**PIR1, Cell wall mannoprotein PIR1, Saccharomyces cerevisiae**

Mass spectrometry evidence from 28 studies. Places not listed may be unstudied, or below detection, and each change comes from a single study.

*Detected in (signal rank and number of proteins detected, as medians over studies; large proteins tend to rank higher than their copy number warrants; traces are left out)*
cultured cells [rank 1100 of 3800 (21 studies, middle half 550 to 2200)]

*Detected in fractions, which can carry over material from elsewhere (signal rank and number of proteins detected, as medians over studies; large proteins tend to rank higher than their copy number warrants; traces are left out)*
cultured cells, 24,000 g pellet [rank 540 of 3400 (1 study)]
cultured cells, 12,000 g pellet [rank 660 of 3600 (1 study)]
cultured cells, mitochondria [rank 850 of 4100 (1 study)]

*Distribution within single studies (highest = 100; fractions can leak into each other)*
fractions of cultured cells: 50 kDa filter retentate 100, 30 kDa filter retentate 42, 100 kDa filter retentate 4
fractions of cultured cells: 24,000 g pellet 100, 12,000 g pellet 94, 1,000 g pellet 49, 6,000 g pellet 41, down to 78,000 g pellet 28

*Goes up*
heat stress 37 °C for 30 min vs 25 °C, both with bortezomib [Saccharomyces cerevisiae cells in culture, treated with bortezomib]: 1.9x (n=3)
ups1Δ vs wild type [Saccharomyces cerevisiae cells grown in synthetic complete glucose medium]: 1.7x (n=4)
42 °C for 60 min vs 25 °C, Hsf1-depleted Msn2/4-deleted cells [Saccharomyces cerevisiae cells]: quantified only in Mutant pellet 42C (n=3)
37 °C for 60 min vs 25 °C, Hsf1-depleted Msn2/4-deleted cells [Saccharomyces cerevisiae cells]: quantified only in Mutant pellet 37C (n=3)
Hsf1 depletion with Msn2/Msn4 deletion vs wild type, at 37 °C for 60 min [Saccharomyces cerevisiae cells]: quantified only in Mutant pellet 37C (n=3)
Hsf1 depletion with Msn2/Msn4 deletion vs wild type, at 42 °C for 60 min [Saccharomyces cerevisiae cells]: quantified only in Mutant pellet 42C (n=3)
Hsf1 depletion with Msn2/Msn4 deletion vs control strain, at 42 °C for 30 min [Saccharomyces cerevisiae anchor-away strain cells]: quantified only in Mutant 42C (n=3)

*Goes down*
tunicamycin (4 h) vs untreated [wild-type Saccharomyces cerevisiae cells grown in SCD medium]: 2.4x (n=4)
37 °C for 30 min then recovery at 25 °C vs 25 °C [soluble fraction of Saccharomyces cerevisiae cultures]: 3.9x (n=3)
46 °C for 30 min vs 25 °C [soluble fraction of Saccharomyces cerevisiae cultures]: 5.2x (n=3)
2 h glycerol at 37°C vs glucose, wild type [Saccharomyces cerevisiae BY4741 cells]: 5.7x (n=4)
glucose starvation in SC medium for 20 h vs exponential growth in glucose medium [haploid Saccharomyces cerevisiae cells grown in SCD medium]: 2x (n=4)
prior heat shock vs no heat shock, 1 h glucose starvation with antimycin A [haploid Saccharomyces cerevisiae cells grown in SCD medium]: 1.8x (n=4)

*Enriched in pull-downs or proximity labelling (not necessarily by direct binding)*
Tpk1-TurboID pull-down vs wild type without TurboID [streptavidin pull-downs from Saccharomyces cerevisiae cells]: 2.7x (n=2)